phkg1a (phosphorylase kinase, gamma 1a (muscle)), Danio rerio

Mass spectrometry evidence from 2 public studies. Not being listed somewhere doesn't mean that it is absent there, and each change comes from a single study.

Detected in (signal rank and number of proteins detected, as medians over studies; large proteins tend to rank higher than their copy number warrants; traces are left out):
- ventricle	no. 1700 of 5000 (1 study)
- atrium	no. 2600 of 5300 (1 study)
- larval trunk	no. 4700 of 6800 (1 study)